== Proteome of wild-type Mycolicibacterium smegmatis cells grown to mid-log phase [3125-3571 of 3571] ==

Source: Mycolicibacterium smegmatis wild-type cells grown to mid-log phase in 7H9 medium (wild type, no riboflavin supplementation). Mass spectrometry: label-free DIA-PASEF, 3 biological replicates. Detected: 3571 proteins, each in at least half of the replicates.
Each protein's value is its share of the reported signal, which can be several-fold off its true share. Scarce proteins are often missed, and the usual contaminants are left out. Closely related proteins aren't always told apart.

symbol,protein,abundance (ppm)
mftF,Pre-mycofactocin glycosyltransferase,25
MSMEG_2406,"transcriptional regulator, TetR family protein, putative",25
MSMEG_0282,Ethyl tert-butyl ether degradation protein EthD,25
MSMEG_6369,"O-antigen export system, permease protein",25
MSMEG_3840,LysR-family protein transcriptional regulator,25
MSMEG_5523,Peptidase,25
MSMEG_3977,Luciferase-like domain-containing protein,25
MSMEG_2476,MarR family protein transcriptional regulatory protein,25
MSMEG_6801,"kinase, pfkB family protein",25
MSMEG_0860,CDP-diacylglycerol--serine O-phosphatidyltransferase,25
MSMEG_0383,conserved hypothetical protein,25
MSMEG_4182,arabinose-proton symporter,25
MSMEG_0696,alanine-rich protein,25
MSMEG_3292,DNA-binding protein,25
prmC,Release factor glutamine methyltransferase,25
MSMEG_4975,flavin-nucleotide-binding protein,25
aspA,aspartate ammonia-lyase,24
MSMEG_3909,Deazaflavin-dependent nitroreductase family protein,24
MSMEG_4515,putative non-ribosomal peptide synthetase,24
MSMEG_5202,conserved membrane protein,24
MSMEG_2622,Conserved hypothetical alanine rich protein,24
MSMEG_6483,methyltransferase type 11,24
MSMEG_1714,L-ribulose-5-phosphate 4-epimerase UlaF,24
MSMEG_3384,isoflavone reductase,24
MSMEG_4333,"transcriptional regulator, TetR family protein",24
MSMEG_0552,OsmC-like protein,24
MSMEG_2006,"2,3-dihydroxybiphenyl 1,2-dioxygenase",24
MSMEG_2211,DNA-binding protein,24
MSMEG_4456,Carboxymuconolactone decarboxylase family protein,24
MSMEG_3583,monooxygenase,24
MSMEG_3525,"transcriptional regulator, XRE family protein",24
MSMEG_4576,SpfH domain protein,24
MSMEG_5374,glutamate--ammonia ligase,24
MSMEG_4707,non-heme bromoperoxidase BPO-A2,24
MSMEG_0865,bacterial membrane flanked domain family protein,24
MSMEG_2494,Xaa-Pro aminopeptidase,24
MSMEG_0742,probable transcriptional regulatory protein,24
MSMEG_5282,transcriptional regulator,24
murQ,N-acetylmuramic acid 6-phosphate etherase,24
MSMEG_3560,VOC domain-containing protein,24
MSMEG_5649,acyl-CoA synthase,24
MSMEG_0523,DNA-binding protein,24
MSMEG_2953,ethyl tert-butyl ether degradation EthD,24
MSMEG_5190,TetR-family protein transcriptional regulator,24
MSMEG_1009,cytochrome p450,24
MSMEG_0404,sigma associated protein,24
MSMEG_2539,thiopurine S-methyltransferase (tpmt) superfamily protein,24
MSMEG_1904,acyl-CoA dehydrogenase,24
MSMEG_5116,DUF309 domain-containing protein,24
MSMEG_0079,Transmembrane protein,23
MSMEG_2107,DUF4185 domain-containing protein,23
MSMEG_6823,short-chain dehydrogenase/reductase SDR,23
MSMEG_4289,amidohydrolase,23
MSMEG_5478,"hydroxypyruvate isomerase, putative",23
MSMEG_4970,Adhesin domain-containing protein,23
MSMEG_5660,ABC transporter ATP-binding protein,23
MSMEG_0257,acyl-CoA synthase,23
ligB,DNA ligase B,23
MSMEG_6755,isoflavone reductase,23
MSMEG_1448,integral membrane transporter,23
MSMEG_1381,MmpS5 protein,23
MSMEG_6901,DUF5318 domain-containing protein,23
MSMEG_3126,"SUF system FeS assembly protein, NifU family protein",23
egtB,Hercynine oxygenase,23
MSMEG_5118,nudix hydrolase,23
MSMEG_2049,"putative transcriptional regulator, TetR family protein",23
MSMEG_2463,nicotine dehydrogenase chain A,23
MSMEG_6240,VWA containing CoxE-like protein,23
MSMEG_6014,putative acyl-CoA dehydrogenase,23
MSMEG_0027,Membrane associated protein,23
MSMEG_5724,"bacterial regulatory protein, MarR family protein",23
MSMEG_5801,Hydroxylase,23
MSMEG_4827,aminoglycoside phosphotransferase,23
MSMEG_0942,DAGKc domain-containing protein,23
MSMEG_4167,alcohol dehydrogenase B,23
MSMEG_0565,putative glycosyl transferases group 1,23
MSMEG_5362,Transmembrane protein,23
MSMEG_4728,condensation domain protein,23
MSMEG_4116,3-hydroxybutyryl-CoA dehydrogenase,23
MSMEG_5994,putative acyl-CoA dehydrogenase,22
MSMEG_3837,Threonine/serine exporter-like N-terminal domain-containing protein,22
MSMEG_2924,permease binding-protein component,22
MSMEG_0556,"ABC transporter, nucleotide binding/ATPase protein",22
MSMEG_3338,"oxidoreductase, FAD/FMN-binding",22
MSMEG_1950,CsbD family protein,22
MSMEG_1623,short chain dehydrogenase,22
MSMEG_6735,"amino acid permease, putative",22
MSMEG_1649,FAD dependent oxidoreductase,22
MSMEG_3762,ABC transporter ATP-binding protein,22
MSMEG_4933,DUF2550 family protein,22
MSMEG_1246,DNA phosphorothioation-associated methyltransferase,22
MSMEG_0105,"DNA-binding response regulator, LuxR family protein",22
MSMEG_1581,SnoaL-like domain-containing protein,22
MSMEG_4365,DUF4185 domain-containing protein,22
MSMEG_6644,malyl-CoA lyase,22
MSMEG_3914,beta-lactamase,22
MSMEG_3785,PfkB-family protein carbohydrate kinase,22
MSMEG_6017,"aminotransferase, class I",22
MSMEG_2029,3-ketoacyl-ACP/CoA redutase,22
MSMEG_2569,"oxidoreductase, 2OG-Fe(II) oxygenase family protein",22
egtC,Gamma-glutamyl-hercynylcysteine sulfoxide hydrolase,22
MSMEG_0992,"2-nitropropane dioxygenase, NPD",22
MSMEG_4003,DUF4380 domain-containing protein,22
hmgA,"homogentisate 1,2-dioxygenase",22
MSMEG_4059,"haloacid dehalogenase, type II",22
MSMEG_1540,ATP-dependent RNA helicase,22
MSMEG_4670,N-glycosylation,22
MSMEG_4771,VirB8 protein,22
MSMEG_0284,ribosyldihydronicotinamide dehydrogenase (quinone),22
MSMEG_0305,acyltransferase domain protein,22
MSMEG_3344,Uncharacterized protein,22
MSMEG_2140,Fic protein family protein,22
MSMEG_2901,SnoaL-like domain-containing protein,22
MSMEG_5162,cinnamoyl ester hydrolase,21
MSMEG_6186,Thioredoxin domain-containing protein,21
MSMEG_0365,DUF1023 domain-containing protein,21
MSMEG_6720,epoxide hydrolase,21
MSMEG_3113,"carbohydrate kinase, fggy",21
MSMEG_4174,"transcriptional regulator, IclR family protein",21
MSMEG_3497,"transcriptional regulator, ArsR family protein",21
galK,galactokinase,21
nuoC,NADH-quinone oxidoreductase subunit C,21
MSMEG_3567,enoyl-CoA hydratase,21
recX,Regulatory protein RecX,21
MSMEG_1203,methoxy mycolic acid synthase 1,21
nirB,nitrite reductase,21
MSMEG_2682,transcriptional regulator,21
MSMEG_4986,"glycosyl transferase, family protein 39",21
MSMEG_1870,ADP-ribosyltransferse,21
MSMEG_0885,Mce-associated membrane protein,21
MSMEG_3092,"transcriptional regulator, sugar-binding family protein",21
MSMEG_1740,dehydrogenase/reductase SDR family protein member 4,21
MSMEG_0890,HD domain protein,21
MSMEG_0892,Uncharacterized protein,21
MSMEG_1666,RNA polymerase sigma-70 factor,21
MSMEG_5601,Uncharacterized protein,21
MSMEG_2175,nitrilotriacetate monooxygenase component A,21
MSMEG_3633,ferric cations import ATP-binding protein FbpC,21
MSMEG_6537,"transcriptional regulator, TetR family protein",21
MSMEG_4545,"bacterial extracellular solute-binding protein, family protein 5",21
MSMEG_2548,3-oxoacyl-[acyl-carrier-protein] reductase,21
MSMEG_3137,oxidoreductase,21
menA,"1,4-dihydroxy-2-naphthoate octaprenyltransferase",20
MSMEG_3415,MarR-family protein regulatory protein,20
MSMEG_3812,acyl-CoA thioesterase,20
MSMEG_3939,universal stress protein family protein,20
MSMEG_4507,Transcription regulator of the Arc/MetJ class,20
MSMEG_2883,feruloyl-CoA synthetase,20
MSMEG_0466,Metallopeptidase DUF4344,20
MSMEG_1985,"transcriptional regulator, LysR family protein",20
MSMEG_1176,PE-PPE domain-containing protein,20
MSMEG_4246,probable conserved integral membrane protein,20
MSMEG_0857,Uncharacterized protein,20
MSMEG_5529,SsuA/THI5-like domain-containing protein,20
MSMEG_5909,oxidoreductase,20
MSMEG_0989,Uncharacterized protein,20
MSMEG_5859,aldehyde dehydrogenase (NAD) family protein,20
MSMEG_2030,"transcriptional regulator, TetR family protein",20
MSMEG_1614,glutamine transport ATP-binding protein GlnQ,19
MSMEG_4560,periplasmic binding protein,19
MSMEG_3870,alpha-ketoglutarate-dependent taurine dioxygenase,19
MSMEG_1200,serine/threonine-protein kinase PknD,19
MSMEG_1279,Uncharacterized protein MSMEG_1279/MSMEI_1241,19
MSMEG_4141,Luciferase-like domain-containing protein,19
mazF,Probable endoribonuclease MazF,19
MSMEG_4043,amidohydrolase 2,19
gpgS,Glucosyl-3-phosphoglycerate synthase,19
MSMEG_4592,acyl-CoA dehydrogenase family protein,19
mbtD,polyketide synthetase mbtd,19
MSMEG_2429,aldo/keto reductase,19
MSMEG_0128,thioesterase superfamily protein,19
MSMEG_4539,alkanesulfonate monooxygenase,19
MSMEG_0209,ribonuclease inhibitor,19
metXA,Homoserine O-acetyltransferase,19
MSMEG_3630,"transcriptional repressor, CopY family protein",19
scpA,segregation and condensation protein A,19
iolG,Inositol 2-dehydrogenase,19
MSMEG_0524,short chain dehydrogenase,19
MSMEG_5208,Mce protein,19
MSMEG_5493,acetyl-/propionyl-coenzyme A carboxylase alpha chain,18
atpB,"ATP synthase F0, A subunit",18
MSMEG_0670,FAD dependent oxidoreductase,18
MSMEG_4336,DUF3145 domain-containing protein,18
eccE3,ESX-3 secretion system protein EccE3,18
MSMEG_5951,"glycosyl transferase, group 1, putative",18
MSMEG_3520,TetR-family protein transcriptional regulator,18
MSMEG_2556,beta-glucosidase,18
MSMEG_3639,3-methyladenine DNA glycosylase,18
MSMEG_0684,"aldehyde oxidase and xanthine dehydrogenase, molybdopterin binding",18
MSMEG_6871,glucarate dehydratase,18
MSMEG_1494,transcriptional regulatory protein DegU,18
MSMEG_5633,feruloyl-CoA synthetase,18
pabB,"para-aminobenzoate synthase, component I",18
MSMEG_4734,PE-PPE domain-containing protein,18
MSMEG_6175,2-keto-3-deoxy-galactonokinase,18
eccD3,ESX-3 secretion system protein EccD3,18
MSMEG_3018,transglutaminase domain protein,18
pks5,Mycocerosic acid synthase-like polyketide synthase,18
MSMEG_2069,phosphotransferase enzyme family protein,18
MSMEG_2279,3-hydroxyacyl-CoA dehydrogenase type-2,18
MSMEG_0338,acyl-CoA dehydrogenase fadE12,18
MSMEG_5205,O-acyltransferase WSD1 C-terminal domain-containing protein,18
MSMEG_1776,ribonuclease Z,18
MSMEG_5811,"transcriptional regulator, TetR family protein",18
MSMEG_0567,selenophosphate synthetase,18
MSMEG_2433,D-alanyl-D-alanine carboxypeptidase,18
MSMEG_1883,glycine betaine transporter OpuD,18
MSMEG_4111,alpha-methylacyl-CoA racemase,17
nuoL,"NADH-quinone oxidoreductase, L subunit",17
MSMEG_6127,anti-anti-sigma factor,17
MSMEG_6489,"2,6-dihydroxypyridine hydroxylase",17
MSMEG_0714,acyl-CoA dehydrogenase,17
MSMEG_1079,"N,N-dimethylformamidase alpha subunit domain-containing protein",17
MSMEG_6061,TIGR03943 family protein,17
MSMEG_5001,pesticide degrading monooxygenase,17
MSMEG_0901,DUF779 domain-containing protein,17
MSMEG_5657,"transcriptional regulator, LysR family protein",17
MSMEG_4565,oxidoreductase,17
MSMEG_1751,norsolorinic acid reductase,17
MSMEG_4469,cobalt transport protein,17
MSMEG_6150,4-carboxymuconolactone decarboxylase,17
MSMEG_3853,putative aliphatic sulfonates transport ATP-binding protein SsuB,17
MSMEG_1700,TetR-family protein transcriptional regulator,17
MSMEG_4430,transcriptional regulator,17
MSMEG_2191,acyl-CoA dehydrogenase family protein,17
MSMEG_4973,glyoxalase/bleomycin resistance protein/dioxygenase,17
MSMEG_2480,"transcriptional regulator, GntR family protein, putative",17
MSMEG_2809,Polyketide cyclase / dehydrase and lipid transport,17
MSMEG_0503,DeoR-family protein transcriptional regulator,17
MSMEG_0222,Uncharacterized protein,17
MSMEG_3007,succinate-semialdehyde dehydrogenase,16
MSMEG_0212,Lyase,16
MSMEG_0569,flavoprotein involved in K+ transport,16
MSMEG_5632,"oxidoreductase, short chain dehydrogenase/reductase family protein",16
MSMEG_5890,Uncharacterized protein,16
MSMEG_0568,radical SAM domain protein,16
ureC,"urease, alpha subunit",16
MSMEG_2254,"oxalate decarboxylase OxdC, putative",16
MSMEG_4209,integral membrane protein,16
MSMEG_5989,PPE family protein,16
MSMEG_3527,putative HTH-type transcriptional regulator,16
MSMEG_6864,putative transcription regulator,16
MSMEG_0315,probable conserved transmembrane protein,16
MSMEG_5865,Nuclear transport factor 2 family protein,16
MSMEG_5410,radical SAM domain protein,16
MSMEG_3819,Uncharacterized protein,16
MSMEG_4695,protozoan/cyanobacterial globin family protein,16
MSMEG_5491,putative acyl-CoA dehydrogenase,16
MSMEG_4834,L-carnitine dehydratase/bile acid-inducible protein F,16
MSMEG_1782,"oxidoreductase, short chain dehydrogenase/reductase family protein",16
MSMEG_6221,integral membrane protein,16
MSMEG_6760,Activator of Hsp90 ATPase homologue 1/2-like C-terminal domain-containing protein,16
MSMEG_6492,"GAF domain protein, putative",16
MSMEG_1631,DNA-binding protein,15
MSMEG_1598,ATP-dependent transcriptional regulator,15
MSMEG_5521,acetyl-CoA acetyltransferase,15
MSMEG_2130,putative acyl-CoA dehydrogenase,15
MSMEG_5278,conserved membrane-spanning protein,15
MSMEG_0854,two-component system sensor kinase,15
MSMEG_2128,malonyl CoA decarboxylase,15
MSMEG_1861,Uncharacterized protein,15
MSMEG_5667,phytoene dehydrogenase,15
MSMEG_2973,peptidyl-prolyl cis-trans isomerase,15
gatA,"glutamyl-tRNA(Gln)/aspartyl-tRNA(Asn) amidotransferase, A subunit",15
MSMEG_4032,zinc-binding alcohol dehydrogenase,15
MSMEG_3452,TetR family protein transcriptional regulator,15
MSMEG_5158,sensor histidine kinase,15
MSMEG_3953,3-oxoacyl-ACP synthase,15
MSMEG_6576,pyridoxamine 5'-phosphate oxidase family protein,15
eccC3,ESX-3 secretion system protein EccC3,15
MSMEG_5466,oxidoreductase,15
MSMEG_1477,major facilitator superfamily protein,15
MSMEG_1112,"aconitate hydratase, putative",15
MSMEG_0195,steroid monooxygenase,15
MSMEG_5519,monooxygenase,15
MSMEG_6719,epoxide hydrolase,15
irtB,Mycobactin import ATP-binding/permease protein IrtB,15
argR,arginine repressor,15
MSMEG_3566,FadD16 protein,15
MSMEG_5003,"O-methyltransferase, family protein 3",15
ethR,HTH-type transcriptional regulator EthR,15
MSMEG_3353,SnoaL-like domain-containing protein,15
radA,DNA repair protein RadA,15
MSMEG_0054,"ISMsm2, transposase",14
MSMEG_6724,ABC-type cobalt transport system,14
MSMEG_5767,ER-bound oxygenase mpaB/mpaB'/Rubber oxygenase catalytic domain-containing protein,14
MSMEG_6135,Uncharacterized protein,14
MSMEG_1775,cytochrome P450 monooxygenase,14
MSMEG_0884,glyoxalase family protein,14
MSMEG_2707,HupF/HypC family protein,14
MSMEG_2182,transcriptional regulator,14
MSMEG_0579,"helix-turn-helix, Fis-type",14
MSMEG_1640,ATP/GTP-binding protein,14
MSMEG_4053,transcriptional regulatory protein,14
MSMEG_5591,Replication protein,14
MSMEG_4516,"2,3-dihydroxybenzoate-AMP ligase",14
MSMEG_5025,putative transcriptional regulator,14
MSMEG_5502,Uncharacterized protein,14
MSMEG_2867,3-ketosteroid dehydrogenase,14
MSMEG_0219,"RNA polymerase sigma-70 factor, family protein",14
MSMEG_4115,3-hydroxybutyryl-CoA dehydrogenase,14
MSMEG_6262,FwdC/FmdC family protein,14
MSMEG_2368,"transcriptional regulator, TetR family protein domain protein, putative",14
MSMEG_4510,peptide synthetase mbtf,14
MSMEG_5584,short chain dehydrogenase,13
MSMEG_6143,Transmembrane protein,13
gmhA,phosphoheptose isomerase,13
phnD,Phosphate-import protein PhnD,13
mmpL11,Mycolic acid-containing lipids exporter MmpL11,13
modB,"molybdate ABC transporter, permease protein",13
MSMEG_2346,phytoene synthase,13
pqqE,coenzyme PQQ biosynthesis protein E,13
MSMEG_5416,LpqU protein,13
MSMEG_2439,LppW protein,13
rseA,Anti-sigma-E factor RseA,13
MSMEG_3511,Hydroxylase,13
MSMEG_0898,"tagatose-1,6-bisphosphate aldolase GatY",13
MSMEG_2535,dehydrogenase/reductase SDR family protein member 10,13
MSMEG_6737,putative membrane protein,13
MSMEG_6231,Methyltransferase domain-containing protein,13
MSMEG_5560,Glyoxalase,13
MSMEG_2455,carbon monoxide dehydrogenase subunit G (CoxG) superfamily protein,13
MSMEG_1493,sensor histidine kinase,13
MSMEG_2920,aldo/keto reductase,13
MSMEG_1288,UvrD-like helicase C-terminal domain-containing protein,13
MSMEG_2213,O-methyltransferase,12
MSMEG_3127,"conserved protein, DUF59",12
MSMEG_0316,putative NagC regulator,12
MSMEG_4034,NAD dependent epimerase/dehydratase family protein,12
MSMEG_6139,putative HTH-type transcriptional regulator,12
MSMEG_3168,phenolpthIocerol synthesis type-i polyketide synthase ppse,12
MSMEG_3192,Mycothiol-dependent maleylpyruvate isomerase metal-binding domain-containing protein,12
MSMEG_6504,Uncharacterized protein,12
MSMEG_5527,Transmembrane protein,12
MSMEG_5237,AI-2E family transporter,12
MSMEG_0656,"transcriptional regulator, TetR family protein",12
MSMEG_5264,GPP34 family phosphoprotein,12
MSMEG_1012,alkaline phosphatase,12
MSMEG_0558,Uncharacterized protein,12
MSMEG_2066,SnoaL-like domain-containing protein,12
MSMEG_2916,"DNA-binding response regulator, PhoP family protein",12
MSMEG_5298,Uncharacterized protein,12
MSMEG_2733,Uncharacterized protein,12
MSMEG_1086,ABC transporter permease protein,12
eccA3,ESX-3 secretion system protein EccA3,11
MSMEG_2011,"transcriptional regulator, LacI family protein",11
MSMEG_2099,"ABC transporter, substrate binding protein [nitrate/sulfonate], putative",11
MSMEG_2067,methyltransferase type 12,11
MSMEG_1887,PASTA domain-containing protein,11
mftB,Peptide chaperone MftB,11
MSMEG_6376,transcriptional regulator LacI family protein,11
MSMEG_5590,Putative glutamate--cysteine ligase 2-3,11
MSMEG_1158,5-oxovalerate dehydrogenase,11
MSMEG_0504,carbohydrate kinase,11
MSMEG_1660,"oxidoreductase, 2-nitropropane dioxygenase family protein",11
MSMEG_3951,Beta-ketoacyl-[acyl-carrier-protein] synthase III,10
MSMEG_6656,Integrase SAM-like N-terminal domain-containing protein,10
MSMEG_5688,"regulatory protein, MarR",10
MSMEG_4457,"regulatory protein, AsnC/Lrp",10
MSMEG_4509,MbtG protein,10
MSMEG_4379,isochorismatase hydrolase,10
MSMEG_5501,PE-PPE domain-containing protein,10
MSMEG_4033,TetR-family protein transcriptional regulator,10
MSMEG_6710,"hydrolase, alpha/beta fold family protein",10
MSMEG_5821,caax amino protease family protein,10
MSMEG_6811,ER-bound oxygenase mpaB/mpaB'/Rubber oxygenase catalytic domain-containing protein,10
MSMEG_3964,pyruvate dehydrogenase,10
MSMEG_6839,"transcriptional regulator, AraC family protein",9.9
MSMEG_6858,epoxide hydrolase 1,9.8
MSMEG_6547,amidohydrolase 2,9.8
MSMEG_3809,Luciferase-like domain-containing protein,9.7
MSMEG_0272,propanediol utilization protein PduA,9.6
MSMEG_2475,putative oxidoreductase YdbC,9.6
MSMEG_3521,molybdopterin oxidoreductase,9.6
MSMEG_0196,putative dehydrogenase,9.6
MSMEG_6729,DNA-binding protein,9.5
MSMEG_4148,Lipase,9.3
MSMEG_6088,phosphoglycerate mutase,9.2
MSMEG_2576,deoxyribodipyrimidine photo-lyase,9.2
MSMEG_4024,"transcriptional regulator, TetR family protein",9.2
MSMEG_5629,SMP-30/Gluconolactonase/LRE-like region domain-containing protein,9.1
MSMEG_4544,methyltransferase small domain superfamily protein,8.9
MSMEG_0078,ESX-1 secretion-associated protein EspA/EspE-like domain-containing protein,8.9
MSMEG_4388,ABC transporter ATP-binding protein,8.9
MSMEG_6026,3-hydroxybutyrate dehydrogenase,8.9
MSMEG_6033,PE-PGRS family protein,8.8
MSMEG_3519,"oxidoreductase, 2-nitropropane dioxygenase family protein",8.8
MSMEG_0995,"glycosyl transferase, family protein 2",8.7
MSMEG_1116,gamma-glutamylisopropylamide synthetase,8.6
MSMEG_5494,acyl-CoA dehydrogenase fadE12,8.6
MSMEG_5301,transcriptional regulator,8.4
MSMEG_3343,Uncharacterized protein,8.3
MSMEG_4610,"IgiC, putative",8.3
MSMEG_1091,urease accessory protein UreE 1,8.2
MSMEG_6745,"transcriptional regulator, GntR family protein",8.1
MSMEG_0739,spou rRNA methylase family protein,8.1
MSMEG_3834,putative TetR-family protein transcriptional regulator,8
MSMEG_0667,butyryl-CoA dehydrogenase,7.9
MSMEG_1748,DUF985 domain-containing protein,7.8
MSMEG_4136,"dTDP-glucose 4,6-dehydratase",7.7
MSMEG_6750,EvbL,7.7
MSMEG_2177,fmnh2-utilizing oxygenase,7.7
MSMEG_4825,"transcriptional repressor, TetR family protein, putative",7.5
MSMEG_2192,PAS domain-containing protein,7.5
glnA,"glutamine synthetase, catalytic domain",7.4
MSMEG_1928,regulatory protein,7.4
MSMEG_1893,UbiE/COQ5 methyltransferase,7.4
MSMEG_3615,zinc-binding alcohol dehydrogenase family protein,7.4
MSMEG_5038,putative cytochrome P450 123,7.3
MSMEG_3447,two-component system response regulator,7.1
MSMEG_4524,anthranilate synthase component I,6.9
MSMEG_6031,Putative short-chain type dehydrogenase/reductase MSMEG_6031/MSMEI_5872,6.8
MSMEG_2185,DUF1989 domain-containing protein,6.7
MSMEG_1960,Uncharacterized protein,6.7
MSMEG_2700,DUF3046 domain-containing protein,6.6
MSMEG_6533,AB hydrolase-1 domain-containing protein,6.6
MSMEG_1526,probable cutinase,6.5
MSMEG_2909,starvation-sensing protein RspA,6.4
MSMEG_0808,possible chalcone synthase Pks10,6.4
MSMEG_0228,adenylate and Guanylate cyclase catalytic domain protein,6.4
MSMEG_5045,D-2-hydroxyglutarate dehydrogenase,6.3
MSMEG_1600,Anti-sigma-D factor RsdA sigma factor binding region domain-containing protein,6.2
MSMEG_0833,Fis family transcriptional regulator,5.9
MSMEG_0561,putative TetR family protein receptor protein,5.9
MSMEG_0613,ER-bound oxygenase mpaB/mpaB'/Rubber oxygenase catalytic domain-containing protein,5.9
MSMEG_3318,oxidoreductase,5.8
MSMEG_1699,pentachlorophenol 4-monooxygenase,5.8
MSMEG_5354,"O-methyltransferase, family protein 2",5.7
MSMEG_4587,putative aliphatic sulfonates transport ATP-binding protein SsuB,5.7
MSMEG_5295,peroxisomal-coenzyme A synthetase,5.6
MSMEG_4637,DUF3445 domain-containing protein,5.6
MSMEG_6677,"transcriptional regulator, LysR family protein",5.6
MSMEG_1720,"IS1137, transposase orfA",5.5
rhaB,rhamnulokinase,5.4
MSMEG_6647,citrate synthase 2,5.4
MSMEG_5418,iron permease FTR1,5.2
mftE,Mycofactocin precursor peptide peptidase,5.2
MSMEG_4063,amidohydrolase family protein,5
MSMEG_0735,putative transcriptional regulator,5
MSMEG_2507,IclR-family protein transcriptional regulator,4.6
catA,"catechol 1,2-dioxygenase",4.3
thpD,ectoine hydroxylase,3.8
MSMEG_5996,acetyl-CoA acetyltransferase,3.7
MSMEG_1592,Uncharacterized protein,3.5
MSMEG_4093,"oxidoreductase, aldo/keto reductase family protein",3.4
MSMEG_0439,Sulfate exporter family transporter,3
eccB3,ESX-3 secretion system ATPase EccB3,1.9